# GLYMA_12G097500 (Endoplasmic reticulum transmembrane protein), Glycine max

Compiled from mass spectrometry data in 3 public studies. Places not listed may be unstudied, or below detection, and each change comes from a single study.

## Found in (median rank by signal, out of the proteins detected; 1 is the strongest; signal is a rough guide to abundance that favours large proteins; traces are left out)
  tempeh (microbial community with Glycine max)  rank 690 of 1100 (1 study)
  root  rank 1800 of 5500 (1 study)
  radicle  rank 1500 of 3100 (1 study)